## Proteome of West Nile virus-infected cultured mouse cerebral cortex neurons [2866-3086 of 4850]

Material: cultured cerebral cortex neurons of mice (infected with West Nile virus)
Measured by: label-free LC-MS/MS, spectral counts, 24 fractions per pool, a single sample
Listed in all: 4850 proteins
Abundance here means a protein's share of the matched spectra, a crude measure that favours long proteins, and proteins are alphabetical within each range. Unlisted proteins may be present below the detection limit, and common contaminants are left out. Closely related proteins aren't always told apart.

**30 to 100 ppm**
Aaas [P58742]; Aatf [Q9JKX4]; Abcb6 [Q9DC29]; Acad8 [Q9D7B6]; Acot10/Acot9 [Q32MW3]; Acsf3 [Q3URE1]; Acsl1 [P41216]; Ada [P03958].
Adpgk [Q8VDL4]; Agpat3 [Q9D517]; Agtpbp1 [Q641K1]; Anxa4 [P97429]; Arfgap3 [Q9D8S3]; Arfip2 [Q8K221]; Arrb2 [Q91YI4]; Ascc2 [Q91WR3].
Asl [Q91YI0]; Atf7ip [Q7TT18]; Atg3 [Q9CPX6]; Auh [Q9JLZ3]; Brd2 [Q7JJ13]; Bsdc1 [Q80Y55]; C2cd5 [Q7TPS5]; Cacnb1 [Q8R3Z5].
Cap2 [Q9CYT6]; Cblb [Q3TTA7]; Cd200 [O54901]; Cdk19 [Q8BWD8]; Chid1 [Q922Q9]; Chm [Q9QXG2]; Chp1 [P61022]; Cnksr2 [Q80YA9].
Cntn2 [Q61330]; Cog6 [Q8R3I3]; Cpeb4 [Q7TN98]; Cpne4 [Q8BLR2]; Crocc [Q8CJ40]; Crot [Q9DC50]; Ctps2 [P70303]; Custos [Q3UY34].
Cwc22 [Q8C5N3]; Dcaf5 [Q80T85]; Ddi2 [A2ADY9]; Dgkz [Q80UP3]; Dhrs4 [Q99LB2]; Dhx8 [A2A4P0]; Dnajb6 [O54946]; Dnph1 [Q80VJ3].
Dop1a [Q8BL99]; Dop1b [Q3UHQ6]; Dyrk1a [Q61214]; Ech1 [O35459]; Eloa [Q8CB77]; Elp4 [Q9ER73]; Emc3 [Q99KI3]; Eny2 [Q9JIX0].
Epn2 [Q8CHU3]; Ercc3 [P49135]; Erlec1 [Q8VEH8]; Exosc6 [Q8BTW3]; Fam3c [Q91VU0]; Fbxo30 [Q8BJL1]; Fdxr [Q61578]; Fgd4 [Q91ZT5].
Fnbp4 [Q6ZQ03]; Fntb [Q8K2I1]; Foxg1 [Q60987]; Gad1 [P48318]; Gale [Q8R059]; Gba2 [Q69ZF3]; Gmpr2 [Q99L27]; Gnl2 [Q99LH1].
Gramd4 [Q8CB44]; Grin2b [Q01097]; Gstm7 [Q80W21]; Gstz1 [Q9WVL0]; Gtf3c2 [Q8BL74]; H2bc21/H2bu2/H2bc26 [Q64524]; Hacd3 [Q8K2C9]; Hdac5 [Q9Z2V6].
Hddc2 [Q3SXD3]; Herc4 [Q6PAV2]; Hk2 [O08528]; Hmga1 [P17095]; Hmgn5 [Q9JL35]; Homer3 [Q99JP6]; Ikbkb [O88351]; Ilk [O55222].
Katnb1 [Q8BG40]; Klc4 [Q9DBS5]; Kmt2b [O08550]; Leo1 [Q5XJE5]; Limk1 [P53668]; Lnpep [Q8C129]; Lrrc7 [Q80TE7]; Lrrfip2 [Q91WK0].
Lsm14a [Q8K2F8]; Man2a2 [Q8BRK9]; Map3k7 [Q62073]; Mblac2 [Q8BL86]; Mcu [Q3UMR5]; Med4 [Q9CQA5]; Megf8 [P60882]; Memo1 [Q91VH6].
Mettl13 [Q91YR5]; Mettl16 [Q9CQG2]; Mex3b [Q69Z36]; Mnat1 [P51949]; Mrpl28 [Q9D1B9]; Mrpl3 [Q99N95]; Mrpl9 [Q99N94]; Mrps15 [Q9DC71].
Mrps5 [Q99N87]; Mtmr3 [Q8K296]; Myo9b [Q9QY06]; Ncor2 [Q9WU42]; Ndrg4 [Q8BTG7]; Necap1 [Q9CR95]; Nemf [Q8CCP0]; Nlgn3 [Q8BYM5].
Nucks1 [Q80XU3]; Ophn1 [Q99J31]; Otud4 [B2RRE7]; Pcbp4 [P57724]; Pex6 [Q99LC9]; Phf20l1 [Q8CCJ9]; Phldb1 [Q6PDH0]; Pigk [Q9CXY9].
Pih1d1 [Q9CQJ2]; Pik3c3 [Q6PF93]; Pik3r2 [O08908]; Pitpnm2 [Q6ZPQ6]; Plxnb1 [Q8CJH3]; Pold1 [P52431]; Polr2h [Q923G2]; Ppp1r12c [Q3UMT1].
Ppt1 [O88531]; Ppwd1 [Q8CEC6]; Prickle2 [Q80Y24]; Prkaa1 [Q5EG47]; Prrc1 [Q3UPH1]; Ptpn2 [Q06180]; R3hcc1 [Q8BSI6]; Rab11fip5 [Q8R361].
Rab33a [P97950]; Rab4a [P56371]; Raf1 [Q99N57]; Rars2 [Q3U186]; Rbm19 [Q8R3C6]; Rcor2 [Q8C796]; Rdh14 [Q9ERI6]; Rexo2 [Q9D8S4].
Rfc2 [Q9WUK4]; Rfx3 [P48381]; Rnaseh2a [Q9CWY8]; Rnf114 [Q9ET26]; Robo1 [O89026]; Rraga/Rragb [Q80X95]; Rragc [Q99K70]; Rras2 [P62071].
Rrs1 [Q9CYH6]; Rufy1 [Q8BIJ7]; Rwdd1 [Q9CQK7]; Sdf2 [Q9DCT5]; Sec11a [Q9R0P6]; Sec61b [Q9CQS8]; Sgtb [Q8VD33]; Sh3gl3 [Q62421].
Shprh [Q7TPQ3]; Slc27a1 [Q60714]; Slc39a7 [Q31125]; Smcr8 [Q3UMB5]; Smg8 [Q8VE18]; Sox5/Sox6 [P35710]; Spg21 [Q9CQC8]; Srp19 [Q9D7A6].
Stambp [Q9CQ26]; Sun1 [Q9D666]; Supv3l1 [Q80YD1]; Tars3 [Q8BLY2]; Tasor [Q69ZR9]; Tbc1d15 [Q9CXF4]; Tbck [Q8BM85]; Tfam [P40630].
Tgfbrap1 [Q3UR70]; Tgs1 [Q923W1]; Thoc3 [Q8VE80]; Timm13 [P62075]; Timm17b [Q9Z0V7]; Tjp2 [Q9Z0U1]; Tlk2 [O55047]; Tma16 [Q9CR02].
Tmed2 [Q9R0Q3]; Tmx1 [Q8VBT0]; Tmx3 [Q8BXZ1]; Trafd1 [Q3UDK1]; Triobp [Q99KW3]; Trmt1 [Q3TX08]; Trmt6 [Q8CE96]; Ttn [A2ASS6].
Tusc3 [Q8BTV1]; Tut1 [Q8R3F9]; Txndc17 [Q9CQM5]; Ublcp1 [Q8BGR9]; Ubr7 [Q8BU04]; Uhrf1 [Q8VDF2]; Uqcrq [Q9CQ69]; Utp14a [Q640M1].
Utp18 [Q5SSI6]; Vamp7 [P70280]; Vash1 [Q8C1W1]; Vps13c [Q8BX70]; Vps29 [Q9QZ88]; Vps4b [P46467]; Wdr44 [Q6NVE8]; Wnk1 [P83741].
Zfta [Q4VA45]; Znf22 [Q9ERU3]; Znrf2 [Q71FD5]; Zranb2 [Q9R020]; Zswim8 [Q3UHH1].